Title: Proteome of mouse liver at thermoneutrality [1-535 of 6430]

Livers were collected from adult male C57BL/6J mice housed alone at 30 °C for three weeks, as the warm baseline of a cold-exposure study. The liver supplies glucose and lipoproteins to other organs and adjusts its fuel metabolism when the body needs extra heat.

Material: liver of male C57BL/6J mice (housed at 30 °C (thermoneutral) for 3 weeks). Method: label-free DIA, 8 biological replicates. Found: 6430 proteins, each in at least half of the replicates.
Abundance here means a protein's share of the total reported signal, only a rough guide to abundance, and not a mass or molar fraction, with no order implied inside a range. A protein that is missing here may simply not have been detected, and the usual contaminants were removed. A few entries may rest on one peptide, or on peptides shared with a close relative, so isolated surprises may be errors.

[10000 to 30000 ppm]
Adh1 Alcohol dehydrogenase 1
Aldob Fructose-bisphosphate aldolase B
Atp5f1a ATP synthase F(1) complex subunit alpha, mitochondrial
Ca3 Carbonic anhydrase 3
Cps1 Carbamoyl-phosphate synthase [ammonia], mitochondrial
Fabp1 Fatty acid-binding protein, liver
Hba Hemoglobin subunit alpha
Hbb-b1/Hbb-b2/Hbb-y Hemoglobin subunit beta-1

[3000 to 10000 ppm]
Acaa2 3-ketoacyl-CoA thiolase, mitochondrial
Actb/Actg1 Actin, cytoplasmic 1
Actg2/Acta1 Actin, gamma-enteric smooth muscle
Ahcy Adenosylhomocysteinase
Akr1c6/Akr1c18 Estradiol 17 beta-dehydrogenase 5
Alb Albumin
Aldh1a1 Aldehyde dehydrogenase 1A1
Aldh1a7/Aldh1a1/Aldh2/… Aldehyde dehydrogenase, cytosolic 1
Aldh1l1 Cytosolic 10-formyltetrahydrofolate dehydrogenase
Aldh2 Aldehyde dehydrogenase, mitochondrial
Aldoc/Aldoa/Aldob Fructose-bisphosphate aldolase C
Arg1 Arginase-1
Ass1 Argininosuccinate synthase
Atp5f1b ATP synthase F(1) complex catalytic subunit beta, mitochondrial
Bhmt/Bhmt2 Betaine--homocysteine S-methyltransferase 1
Cad/Cps1 Multifunctional protein CAD
Ces1c/Ces1d Carboxylesterase 1C
Ces3a/Ces3b Carboxylesterase 3A
Dbi Acyl-CoA-binding protein
Eef1a1/Eef1a2 Elongation factor 1-alpha 1
Eno1/Eno2/Eno3 Alpha-enolase
Etfa Electron transfer flavoprotein subunit alpha, mitochondrial
Fbp1 Fructose-1,6-bisphosphatase 1
Gapdh Glyceraldehyde-3-phosphate dehydrogenase
Got2 Aspartate aminotransferase, mitochondrial
Gpx1 Glutathione peroxidase 1
Gsta2/Gsta1/Gsta3 Glutathione S-transferase A2
Gsta3 Glutathione S-transferase A3
Gstm1 Glutathione S-transferase Mu 1
Gstm6/Gstm1/Gstm2/… Glutathione S-transferase Mu 6
Gstp1 Glutathione S-transferase P 1
H2ax/H2ac21/Hist1h2af/… Histone H2AX
H2bc21 Histone H2B type 2-E
H4c1 Histone H4
Hmgcs2 Hydroxymethylglutaryl-CoA synthase, mitochondrial
Hspe1 10 kDa heat shock protein, mitochondrial
Idh1/Idh2 Isocitrate dehydrogenase [NADP] cytoplasmic
Inmt Indolethylamine N-methyltransferase
Mdh1 Malate dehydrogenase, cytoplasmic
Mgst1 Microsomal glutathione S-transferase 1
Mup17/Mup1/Mup2 Major urinary protein 17
Pgk1 Phosphoglycerate kinase 1
Ppia Peptidyl-prolyl cis-trans isomerase A
Prdx1 Peroxiredoxin-1
Prdx6 Peroxiredoxin-6
Rgn Regucalcin
Rida 2-iminobutanoate/2-iminopropanoate deaminase
Rps27a/Uba52 Ubiquitin-ribosomal protein eS31 fusion protein
Scp2 Sterol carrier protein 2
Selenbp1/Selenbp2 Methanethiol oxidase
Sod1 Superoxide dismutase [Cu-Zn]
Sord Sorbitol dehydrogenase
Uox Uricase

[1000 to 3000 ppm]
Abhd14b Putative protein-lysine deacylase ABHD14B
Acaa1b/Acaa1a 3-ketoacyl-CoA thiolase B, peroxisomal
Acads Short-chain specific acyl-CoA dehydrogenase, mitochondrial
Acat1 Acetyl-CoA acetyltransferase, mitochondrial
Acox1 Peroxisomal acyl-coenzyme A oxidase 1
Acsl1 Long-chain-fatty-acid--CoA ligase 1
Adh5 Alcohol dehydrogenase class-3
Adk Adenosine kinase
Ak2 Adenylate kinase 2, mitochondrial
Aldh6a1 Methylmalonate-semialdehyde/malonate-semialdehyde dehydrogenase [acylating], mitochondrial
Apoa1 Apolipoprotein A-I
Asl Argininosuccinate lyase
Atp5f1d ATP synthase F(1) complex subunit delta, mitochondrial
Atp5mf ATP synthase F(0) complex subunit f, mitochondrial
Atp5pd ATP synthase peripheral stalk subunit d, mitochondrial
Calr Calreticulin
Cat Catalase
Ces1 Liver carboxylesterase 1
Ces1d Carboxylesterase 1D
Ces1e/Ces1f Carboxylesterase 1E
Ces2a Pyrethroid hydrolase Ces2a
Ces2e/Ces2c Pyrethroid hydrolase Ces2e
Comt Catechol O-methyltransferase
Cox4i1 Cytochrome c oxidase subunit 4 isoform 1, mitochondrial
Cox5a Cytochrome c oxidase subunit 5A, mitochondrial
Cox5b Cytochrome c oxidase subunit 5B, mitochondrial
Cox6b1 Cytochrome c oxidase subunit 6B1
Cox6c Cytochrome c oxidase subunit 6C
Cth Cystathionine gamma-lyase
Cyb5a Cytochrome b5
Cyb5r3 NADH-cytochrome b5 reductase 3
Cyp2d10 Cytochrome P450 2D10
Cyp2d9 Cytochrome P450 2D9
Cyp2e1 Cytochrome P450 2E1
Cyp3a11/Cyp3a41a Cytochrome P450 3A11
Ddt D-dopachrome decarboxylase
Dlst Dihydrolipoyllysine-residue succinyltransferase component of 2-oxoglutarate dehydrogenase complex, mitochondrial
Ephx2 Bifunctional epoxide hydrolase 2
Etfb Electron transfer flavoprotein subunit beta
Fabp5 Fatty acid-binding protein 5
Fah Fumarylacetoacetase
Fasn Fatty acid synthase
Ftl1 Ferritin light chain 1
Gcdh Glutaryl-CoA dehydrogenase, mitochondrial
Glo1 Lactoylglutathione lyase
Glud1 Glutamate dehydrogenase 1, mitochondrial
Glul Glutamine synthetase
Gnmt Glycine N-methyltransferase
Gpd1 Glycerol-3-phosphate dehydrogenase [NAD(+)], cytoplasmic
Grhpr Glyoxylate reductase/hydroxypyruvate reductase
Gstz1 Maleylacetoacetate isomerase
H1-2/H1-3 Histone H1.2
H1-4 Histone H1.4
H2bc1/H2bc9/H2bc4 Histone H2B type 1-A
H2bc9/H2bc4 Histone H2B type 1-H
H3-5/H3c1/H3c2/… Histone H3.3C
Haao 3-hydroxyanthranilate 3,4-dioxygenase
Hadh Hydroxyacyl-coenzyme A dehydrogenase, mitochondrial
Hadhb Trifunctional enzyme subunit beta, mitochondrial
Hgd Homogentisate 1,2-dioxygenase
Hint1 Adenosine 5'-monophosphoramidase HINT1
Hnrnpa2b1 Heterogeneous nuclear ribonucleoproteins A2/B1
Hpd 4-hydroxyphenylpyruvate dioxygenase
Hsd11b1 11-beta-hydroxysteroid dehydrogenase 1
Hsd17b10 3-hydroxyacyl-CoA dehydrogenase type-2
Hsp90aa1/Hsp90ab1 Heat shock protein HSP 90-alpha
Hsp90ab1 Heat shock protein HSP 90-beta
Hsp90b1/Hsp90ab1 Endoplasmin
Hspa1l/Hspa2/Hspa5/… Heat shock 70 kDa protein 1-like
Hspa2/Hspa8 Heat shock-related 70 kDa protein 2
Hspa5 Endoplasmic reticulum chaperone BiP
Hspa8 Heat shock cognate 71 kDa protein
Hspa9 Stress-70 protein, mitochondrial
Hspd1 60 kDa heat shock protein, mitochondrial
Krt18 Keratin, type I cytoskeletal 18
Krt8 Keratin, type II cytoskeletal 8
Ldha L-lactate dehydrogenase A chain
Mat1a S-adenosylmethionine synthase isoform type-1
Mat2a/Mat1a S-adenosylmethionine synthase isoform type-2
Mdh2 Malate dehydrogenase, mitochondrial
Me1 NADP-dependent malic enzyme
Mif Macrophage migration inhibitory factor
Mtco2 Cytochrome c oxidase subunit 2
Mup1/Mup2 Major urinary protein 1
Ndrg2 Protein NDRG2
Ndufa4 Cytochrome c oxidase subunit NDUFA4
Nme1/Nme2 Nucleoside diphosphate kinase A
Otc Ornithine transcarbamylase, mitochondrial
P4hb Protein disulfide-isomerase
Pbld2/Pbld1 Phenazine biosynthesis-like domain-containing protein 2
Pc Pyruvate carboxylase, mitochondrial
Pcbd1 Pterin-4-alpha-carbinolamine dehydratase
Pdia3 Protein disulfide-isomerase A3
Pgam1 Phosphoglycerate mutase 1
Pgrmc1 Membrane-associated progesterone receptor component 1
Prdx4/Prdx1 Peroxiredoxin-4
Prdx5 Peroxiredoxin-5, mitochondrial
Psap Prosaposin
Pygb/Pygl/Pygm Glycogen phosphorylase, brain form
Pygl Glycogen phosphorylase, liver form
Qdpr Dihydropteridine reductase
Rpl12 Large ribosomal subunit protein uL11
Rpl27a Large ribosomal subunit protein uL15
Rpl4 Large ribosomal subunit protein uL4
Rplp2 Large ribosomal subunit protein P2
Rps25 Small ribosomal subunit protein eS25
Rps28 Small ribosomal subunit protein eS28
Sardh Sarcosine dehydrogenase, mitochondrial
Selenbp2 Selenium-binding protein 2
Serpina1a/Serpina1b/Serpina1c/… Alpha-1-antitrypsin 1-1
Slc25a4/Slc25a5/Slc25a31 ADP/ATP translocase 1
Slc25a5 ADP/ATP translocase 2
Tkfc Triokinase/FMN cyclase
Tkt Transketolase
Tpi1 Triosephosphate isomerase
Tst Thiosulfate sulfurtransferase
Tuba4a/Tuba1c/Tuba8 Tubulin alpha-4A chain
Tubb4b/Tubb5/Tubb2a/… Tubulin beta-4B chain
Txn Thioredoxin
Ugt1a2/Ugt1a9/Ugt1a1/… UDP-glucuronosyltransferase 1-2
Ugt2b17 UDP-glucuronosyltransferase 2B17
Urah 5-hydroxyisourate hydrolase

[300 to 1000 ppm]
Aadac Arylacetamide deacetylase
Aass Alpha-aminoadipic semialdehyde synthase, mitochondrial
Abcd3 ATP-binding cassette sub-family D member 3
Acaa1a 3-ketoacyl-CoA thiolase A, peroxisomal
Acadl Long-chain specific acyl-CoA dehydrogenase, mitochondrial
Acadm Medium-chain specific acyl-CoA dehydrogenase, mitochondrial
Acadvl Very long-chain specific acyl-CoA dehydrogenase, mitochondrial
Acat2 Acetyl-CoA acetyltransferase, cytosolic
Acly ATP-citrate synthase
Aco1/Ireb2 Cytoplasmic aconitate hydratase
Aco2 Aconitate hydratase, mitochondrial
Acot1/Acot4/Acot3/… Acyl-coenzyme A thioesterase 1
Acsf2 Medium-chain acyl-CoA ligase ACSF2, mitochondrial
Acsl5 Long-chain-fatty-acid--CoA ligase 5
Acsl6 Long-chain-fatty-acid--CoA ligase 6
Acsm1 Acyl-coenzyme A synthetase ACSM1, mitochondrial
Acta1 Actin, alpha skeletal muscle
Actn4 Alpha-actinin-4
Agxt Alanine--glyoxylate aminotransferase
Aifm1 Apoptosis-inducing factor 1, mitochondrial
Ak3 GTP:AMP phosphotransferase AK3, mitochondrial
Akr1a1 Aldo-keto reductase family 1 member A1
Akr1c13 Aldo-keto reductase family 1 member C13
Akr7a2 Aflatoxin B1 aldehyde reductase member 2
Aldh3a2 Aldehyde dehydrogenase family 3 member A2
Aldh4a1 Delta-1-pyrroline-5-carboxylate dehydrogenase, mitochondrial
Aldh7a1 Alpha-aminoadipic semialdehyde dehydrogenase
Aldh8a1 2-aminomuconic semialdehyde dehydrogenase
Aldh9a1 4-trimethylaminobutyraldehyde dehydrogenase
Anp32a Acidic leucine-rich nuclear phosphoprotein 32 family member A
Anxa5 Annexin A5
Anxa6 Annexin A6
Aox3/Xdh Aldehyde oxidase 3
Apoa2 Apolipoprotein A-II
Apoc1 Apolipoprotein C-I
Apoe Apolipoprotein E
Arf1/Arf5 ADP-ribosylation factor 1
Asgr1 Asialoglycoprotein receptor 1
Aspdh Aspartate dehydrogenase domain-containing protein
Atox1 Copper transport protein ATOX1
Atp1a1 Sodium/potassium-transporting ATPase subunit alpha-1
Atp1b1 Sodium/potassium-transporting ATPase subunit beta-1
Atp5f1c ATP synthase F(1) complex subunit gamma, mitochondrial
Atp5me ATP synthase F(0) complex subunit e, mitochondrial
Atp5pb ATP synthase peripheral stalk subunit b, mitochondrial
Atp5pf ATP synthase peripheral stalk subunit F6, mitochondrial
Atp5po ATP synthase peripheral stalk subunit OSCP, mitochondrial
Baat Bile acid-CoA:amino acid N-acyltransferase
Bdh1 D-beta-hydroxybutyrate dehydrogenase, mitochondrial
Blvrb Flavin reductase (NADPH)
Bphl Serine hydrolase BPHL
C1qbp Complement component 1 Q subcomponent-binding protein, mitochondrial
Calm1/Calm2/Calm3 Calmodulin-1
Canx Calnexin
Cbr1 Carbonyl reductase [NADPH] 1
Cbs Cystathionine beta-synthase
Cct8 T-complex protein 1 subunit theta
Ces1f Carboxylesterase 1F
Ces3b Carboxylesterase 3B
Cfl1 Cofilin-1
Chdh Choline dehydrogenase, mitochondrial
Cisd1 CDGSH iron-sulfur domain-containing protein 1
Cmpk1 UMP-CMP kinase
Cox6a1 Cytochrome c oxidase subunit 6A1, mitochondrial
Cox7a2 Cytochrome c oxidase subunit 7A2, mitochondrial
Cox7c Cytochrome c oxidase subunit 7C, mitochondrial
Cryz Quinone oxidoreductase
Cs Citrate synthase, mitochondrial
Csad Cysteine sulfinic acid decarboxylase
Ctsb Cathepsin B
Ctsd Cathepsin D
Cyb5b Cytochrome b5 type B
Cyc1 Cytochrome c1, heme protein, mitochondrial
Cycs Cytochrome c, somatic
Cyp27a1 Sterol 26-hydroxylase, mitochondrial
Cyp2a12 Cytochrome P450 2A12
Cyp2c23/Cyp2c54/Cyp2c70/… Cytochrome P450 2C44
Cyp2c29 Cytochrome P450 2C29
Cyp2c39/Cyp2c29 Cytochrome P450 2C39
Cyp2c50 Cytochrome P450 2C50
Cyp2c70 Cytochrome P450 2C70
Cyp2d26 Cytochrome P450 2D26
Cyp2f2 Cytochrome P450 2F2
Cyp4a12b/Cyp4a14/Cyp4a12a Cytochrome P450 4A12B
Dbt Lipoamide acyltransferase component of branched-chain alpha-keto acid dehydrogenase complex, mitochondrial
Ddost Dolichyl-diphosphooligosaccharide--protein glycosyltransferase 48 kDa subunit
Decr1 2,4-dienoyl-CoA reductase [(3E)-enoyl-CoA-producing], mitochondrial
Decr2 Peroxisomal 2,4-dienoyl-CoA reductase [(3E)-enoyl-CoA-producing]
Dhdh Trans-1,2-dihydrobenzene-1,2-diol dehydrogenase
Dhrs4 Dehydrogenase/reductase SDR family member 4
Dlat Dihydrolipoyllysine-residue acetyltransferase component of pyruvate dehydrogenase complex, mitochondrial
Dld Dihydrolipoyl dehydrogenase, mitochondrial
Dmgdh Dimethylglycine dehydrogenase, mitochondrial
Dnajb11 DnaJ homolog subfamily B member 11
Dpys Dihydropyrimidinase
Dpysl2 Dihydropyrimidinase-related protein 2
Echs1 Enoyl-CoA hydratase, mitochondrial
Eci1 Enoyl-CoA delta isomerase 1, mitochondrial
Eci2 Enoyl-CoA delta isomerase 2
Eef1b Elongation factor 1-beta
Eef1d Elongation factor 1-delta
Eef1g Elongation factor 1-gamma
Eef2 Elongation factor 2
Eftud2/Eef2 116 kDa U5 small nuclear ribonucleoprotein component
Ehhadh Peroxisomal bifunctional enzyme
Eif5a Eukaryotic translation initiation factor 5A-1
Ephx1 Epoxide hydrolase 1
Esd S-formylglutathione hydrolase
Etfdh Electron transfer flavoprotein-ubiquinone oxidoreductase, mitochondrial
Ethe1 Persulfide dioxygenase ETHE1, mitochondrial
Ezr/Msn/Rdx Ezrin
Fau Ubiquitin-like FUBI-ribosomal protein eS30 fusion protein
Fdps Farnesyl pyrophosphate synthase
Fdx1 Adrenodoxin, mitochondrial
Fgg Fibrinogen gamma chain
Fh Fumarate hydratase, mitochondrial
Fkbp2 Peptidyl-prolyl cis-trans isomerase FKBP2
Fmo5 Flavin-containing monooxygenase 5
Ftcd Formimidoyltransferase-cyclodeaminase
Fth1 Ferritin heavy chain
Galm Galactose mutarotase
Gatd3 Glutamine amidotransferase-like class 1 domain-containing protein 3, mitochondrial
Gbe1 1,4-alpha-glucan-branching enzyme
Gc Vitamin D-binding protein
Gclc Glutamate--cysteine ligase catalytic subunit
Gclm Glutamate--cysteine ligase regulatory subunit
Gdi2 Rab GDP dissociation inhibitor beta
Gimap4 GTPase IMAP family member 4
Glrx Glutaredoxin-1
Glyat Glycine N-acyltransferase
Gm4952 Glycine N-acyltransferase-like protein
Got1 Aspartate aminotransferase, cytoplasmic
Gpi Glucose-6-phosphate isomerase
Gpt Alanine aminotransferase 1
Gsta4 Glutathione S-transferase A4
Gsto1 Glutathione S-transferase omega-1
Gstt1 Glutathione S-transferase theta-1
Gys2 Glycogen [starch] synthase, liver
H1-0 Histone H1.0
H2az1/H2az2 Histone H2A.Z
Hacl1 2-hydroxyacyl-CoA lyase 1
Hadha Trifunctional enzyme subunit alpha, mitochondrial
Hagh Hydroxyacylglutathione hydrolase, mitochondrial
Hal Histidine ammonia-lyase
Hibadh 3-hydroxyisobutyrate dehydrogenase, mitochondrial
Hint2 Adenosine 5'-monophosphoramidase HINT2
Hist1h2af/H2ac15 Histone H2A type 1-F
Hmgb1 High mobility group protein B1
Hmgcl Hydroxymethylglutaryl-CoA lyase, mitochondrial
Hnrnpa1/Hnrnpa3 Heterogeneous nuclear ribonucleoprotein A1
Hnrnpu Heterogeneous nuclear ribonucleoprotein U
Hoga1 4-hydroxy-2-oxoglutarate aldolase, mitochondrial
Hsd17b13 17-beta-hydroxysteroid dehydrogenase 13
Hsd17b4 Peroxisomal multifunctional enzyme type 2
Hspa1b/Hspa8 Heat shock 70 kDa protein 1B
Idh2 Isocitrate dehydrogenase [NADP], mitochondrial
Ivd Isovaleryl-CoA dehydrogenase, mitochondrial
Keg1 Glycine N-acyltransferase-like protein Keg1
Khk Ketohexokinase
Kyat3 Kynurenine--oxoglutarate transaminase 3
Kynu Kynureninase
Lactb2 Endoribonuclease LACTB2
Lamp2 Lysosome-associated membrane glycoprotein 2
Lap3 Cytosol aminopeptidase
Lrrc59 Leucine-rich repeat-containing protein 59
Maob Amine oxidase [flavin-containing] B
Map3k19 Mitogen-activated protein kinase kinase kinase 19
Mettl26 Methyltransferase-like 26
Mettl8 tRNA N(3)-cytidine methyltransferase METTL8, mitochondrial
Mpc2 Mitochondrial pyruvate carrier 2
Msra Mitochondrial peptide methionine sulfoxide reductase
Mtarc2 Mitochondrial amidoxime reducing component 2
Mtatp8 ATP synthase F(0) complex subunit 8
Mthfd1 C-1-tetrahydrofolate synthase, cytoplasmic
Mttp Microsomal triglyceride transfer protein large subunit
Mug1/Mug2 Murinoglobulin-1
Mup2 Major urinary protein 2
Mup20 Major urinary protein 20
Mup3 Major urinary protein 3
Nat8f2/Nat8/Nat8f1 N-acetyltransferase family 8 member 2
Naxe NAD(P)H-hydrate epimerase
Ndufs1 NADH-ubiquinone oxidoreductase 75 kDa subunit, mitochondrial
Ndufs3 NADH dehydrogenase [ubiquinone] iron-sulfur protein 3, mitochondrial
Ndufs4 NADH dehydrogenase [ubiquinone] iron-sulfur protein 4, mitochondrial
Ndufv2 NADH dehydrogenase [ubiquinone] flavoprotein 2, mitochondrial
Nipsnap1 Protein NipSnap homolog 1
Nit2 Omega-amidase NIT2
Nme2 Nucleoside diphosphate kinase B
Nqo2 Ribosyldihydronicotinamide dehydrogenase [quinone]
Nudt7 Peroxisomal coenzyme A diphosphatase NUDT7
Nup85 Nuclear pore complex protein Nup85
Oat Ornithine aminotransferase, mitochondrial
Pah Phenylalanine-4-hydroxylase
Park7 Parkinson disease protein 7 homolog
Pbld1 Phenazine biosynthesis-like domain-containing protein 1
Pcbp1 Poly(rC)-binding protein 1
Pcca Propionyl-CoA carboxylase alpha chain, mitochondrial
Pccb Propionyl-CoA carboxylase beta chain, mitochondrial
Pdha1 Pyruvate dehydrogenase E1 component subunit alpha, somatic form, mitochondrial
Pdia4 Protein disulfide-isomerase A4
Pdia6 Protein disulfide-isomerase A6
Pebp1 Phosphatidylethanolamine-binding protein 1
Pfn1 Profilin-1
Pgk2/Pgk1 Phosphoglycerate kinase 2
Pgm1 Phosphoglucomutase-1
Phb1 Prohibitin 1
Phb2 Prohibitin-2
Pipox Peroxisomal sarcosine oxidase
Pklr Pyruvate kinase PKLR
Pkm/Pklr Pyruvate kinase PKM
Pls1/Lcp1/Pls3 Plastin-1
Pmpcb/Uqcrc1 Mitochondrial-processing peptidase subunit beta
Pnpo Pyridoxine-5'-phosphate oxidase
Pon1 Serum paraoxonase/arylesterase 1
Por NADPH--cytochrome P450 reductase
Ppa1 Inorganic pyrophosphatase
Ppib Peptidyl-prolyl cis-trans isomerase B
Ppp6r2 Serine/threonine-protein phosphatase 6 regulatory subunit 2
Prdx2 Peroxiredoxin-2
Prdx3 Thioredoxin-dependent peroxide reductase, mitochondrial
Psma1 Proteasome subunit alpha type-1
Psma7 Proteasome subunit alpha type-7
Psme1 Proteasome activator complex subunit 1
Ptms Parathymosin
Pzp Pregnancy zone protein
Q91V76 Ester hydrolase C11orf54 homolog
Rab8a/Rab10/Rab8b/… Ras-related protein Rab-8A
Rai2 Retinoic acid-induced protein 2
Rdh16/Rdh7/Hsd17b6 Retinol dehydrogenase 16
Rdh7 Retinol dehydrogenase 7
Reep6 Receptor expression-enhancing protein 6
Rpl10a Large ribosomal subunit protein uL1
Rpl11 Large ribosomal subunit protein uL5
Rpl13 Large ribosomal subunit protein eL13
Rpl14 Large ribosomal subunit protein eL14
Rpl17 Large ribosomal subunit protein uL22
Rpl18 Large ribosomal subunit protein eL18
Rpl19 Large ribosomal subunit protein eL19
Rpl22 Large ribosomal subunit protein eL22
Rpl23a Large ribosomal subunit protein uL23
Rpl26 Large ribosomal subunit protein uL24
Rpl28 Large ribosomal subunit protein eL28
Rpl3 Large ribosomal subunit protein uL3
Rpl36 Large ribosomal subunit protein eL36
Rpl6 Large ribosomal subunit protein eL6
Rpl7 Large ribosomal subunit protein uL30
Rpl7a Large ribosomal subunit protein eL8
Rplp0 Large ribosomal subunit protein uL10
Rpn1 Dolichyl-diphosphooligosaccharide--protein glycosyltransferase subunit 1
Rps10 Small ribosomal subunit protein eS10
Rps11 Small ribosomal subunit protein uS17
Rps12 Small ribosomal subunit protein eS12
Rps13 Small ribosomal subunit protein uS15
Rps14 Small ribosomal subunit protein uS11
Rps16 Small ribosomal subunit protein uS9
Rps17 Small ribosomal subunit protein eS17
Rps18 Small ribosomal subunit protein uS13
Rps19 Small ribosomal subunit protein eS19
Rps2 Small ribosomal subunit protein uS5
Rps20 Small ribosomal subunit protein uS10
Rps21 Small ribosomal subunit protein eS21
Rps3 Small ribosomal subunit protein uS3
Rps3a Small ribosomal subunit protein eS1
Rps4x Small ribosomal subunit protein eS4
Rps5 Small ribosomal subunit protein uS7
Rps6 Small ribosomal subunit protein eS6
Rps7 Small ribosomal subunit protein eS7
Rps8 Small ribosomal subunit protein eS8
Rps9 Small ribosomal subunit protein uS4
Rpsa Small ribosomal subunit protein uS2
Sdha Succinate dehydrogenase [ubiquinone] flavoprotein subunit, mitochondrial
Sdhb Succinate dehydrogenase [ubiquinone] iron-sulfur subunit, mitochondrial
Sec14l2 SEC14-like protein 2
Sec61b Protein transport protein Sec61 subunit beta
Sephs2 Selenide, water dikinase 2
Serpina1d Alpha-1-antitrypsin 1-4
Serpina3k/Serpina3m Serine protease inhibitor A3K
Sfn/Ywhag/Ywhae/… 14-3-3 protein sigma
Shmt1 Serine hydroxymethyltransferase, cytosolic
Shmt2 Serine hydroxymethyltransferase, mitochondrial
Skp1 S-phase kinase-associated protein 1
Slc25a12/Slc25a13 Electrogenic aspartate/glutamate antiporter SLC25A12, mitochondrial
Slc25a13 Electrogenic aspartate/glutamate antiporter SLC25A13, mitochondrial
Slc25a3 Solute carrier family 25 member 3
Slc27a2 Long-chain fatty acid transport protein 2
Slc2a2 Solute carrier family 2, facilitated glucose transporter member 2
Slc38a3 Sodium-coupled neutral amino acid transporter 3
Sod2 Superoxide dismutase [Mn], mitochondrial
Spr Sepiapterin reductase
Ssr1 Translocon-associated protein subunit alpha
Stard10 START domain-containing protein 10
Stip1 Stress-induced-phosphoprotein 1
Sucla2 Succinate--CoA ligase [ADP-forming] subunit beta, mitochondrial
Suclg1 Succinate--CoA ligase [ADP/GDP-forming] subunit alpha, mitochondrial
Suclg2 Succinate--CoA ligase [GDP-forming] subunit beta, mitochondrial
Sult1a1 Sulfotransferase 1A1
Sult2a8 Sulfotransferase 2A8
Suox Sulfite oxidase, mitochondrial
Taldo1 Transaldolase
Tf Serotransferrin
Timm13 Mitochondrial import inner membrane translocase subunit Tim13
Timm8a1 Mitochondrial import inner membrane translocase subunit Tim8 A
Tmt1b Thiol S-methyltransferase TMT1B
Tpm3/Tpm1/Tpm2 Tropomyosin alpha-3 chain
Trap1 Heat shock protein 75 kDa, mitochondrial
Ttc36 Tetratricopeptide repeat protein 36
Ttr Transthyretin
Tuba1c Tubulin alpha-1C chain
Tubb1/Tubb4b/Tubb5/… Tubulin beta-1 chain
Tubb5/Tubb2a/Tubb2b/… Tubulin beta-5 chain
Tufm Elongation factor Tu, mitochondrial
Uba1 Ubiquitin-like modifier-activating enzyme 1
Ube2n Ubiquitin-conjugating enzyme E2 N
Ube2v1/Ube2v2 Ubiquitin-conjugating enzyme E2 variant 1
Ugdh UDP-glucose 6-dehydrogenase
Ugp2 UTP--glucose-1-phosphate uridylyltransferase
Ugt1a1 UDP-glucuronosyltransferase 1A1
Ugt2a3 UDP-glucuronosyltransferase 2A3
Uqcrb Cytochrome b-c1 complex subunit 7
Uqcrc1 Cytochrome b-c1 complex subunit 1, mitochondrial
Uqcrc2 Cytochrome b-c1 complex subunit 2, mitochondrial
Uqcrfs1 Cytochrome b-c1 complex subunit Rieske, mitochondrial
Uqcrh Cytochrome b-c1 complex subunit 6, mitochondrial
Uqcrq Cytochrome b-c1 complex subunit 8
Uroc1 Urocanate hydratase
Vapb/Vapa Vesicle-associated membrane protein-associated protein B
Vcp Transitional endoplasmic reticulum ATPase
Vdac1 Non-selective voltage-gated ion channel VDAC1
Vdac3 Non-selective voltage-gated ion channel VDAC3
Vim Vimentin
Ywhaz 14-3-3 protein zeta/delta

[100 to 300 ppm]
Acox2 Peroxisomal acyl-coenzyme A oxidase 2
Agxt2 Alanine--glyoxylate aminotransferase 2, mitochondrial
Akr1e2 1,5-anhydro-D-fructose reductase
Atp5mc2 ATP synthase F(0) complex subunit C2, mitochondrial
Cox7b Cytochrome c oxidase subunit 7B, mitochondrial
Cpt2 Carnitine O-palmitoyltransferase 2, mitochondrial
Cyp2a5/Cyp2a12 Cytochrome P450 2A5
Cyp2c37/Cyp2c54/Cyp2c50 Cytochrome P450 2C37
Gstt2 Glutathione S-transferase theta-2
Ldhd Probable D-lactate dehydrogenase, mitochondrial
Myl6 Myosin light polypeptide 6
Ncl Nucleolin
Ndufb2 NADH dehydrogenase [ubiquinone] 1 beta subcomplex subunit 2, mitochondrial
Nherf1 Na(+)/H(+) exchange regulatory cofactor NHE-RF1
Pgls 6-phosphogluconolactonase
Rpl15 Large ribosomal subunit protein eL15
Sar1b Small COPII coat GTPase SAR1B
Slc25a20 Mitochondrial carnitine/acylcarnitine carrier protein
Sult1d1 Sulfotransferase 1 family member D1
Tecr Very-long-chain enoyl-CoA reductase
Ugt1a6 UDP-glucuronosyltransferase 1A6

Urea cycle enzymes (CPS1, ASS1, ARG1), liver fatty acid-binding protein, alcohol dehydrogenase 1, aldolase B and many glutathione S-transferases rank high, the classic hepatocyte profile. Haemoglobin chains lead the list because the liver holds a large blood volume.